**Negative-mode polar metabolites in surface particles of a cyclonic eddy, North Pacific Subtropical Gyre**

Suspended particles from 25 m inside a cyclonic eddy of the North Pacific Subtropical Gyre were captured on 0.2 µm filters. A small panel of anionic metabolites was measured by targeted HILIC LC-MS in negative mode. The panel includes sugars and sulfonates.

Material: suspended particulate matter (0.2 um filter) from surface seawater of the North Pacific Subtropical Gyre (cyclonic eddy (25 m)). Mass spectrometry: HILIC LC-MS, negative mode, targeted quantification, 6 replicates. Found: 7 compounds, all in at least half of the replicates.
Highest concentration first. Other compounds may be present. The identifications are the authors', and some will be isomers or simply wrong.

rank	compound	detected in
1	Sucrose	6/6
2	Taurine	6/6
3	Isethionic acid	6/6
4	AMP	6/6
5	Malic acid	6/6
6	3-Sulfopropanediol	6/6
7	Trehalose	5/6

Sucrose leads the panel. Marine cyanobacteria accumulate it as a compatible solute. The sulfonates taurine, isethionate and 3-sulfopropanediol (DHPS) are made by phytoplankton and are used by heterotrophic bacteria.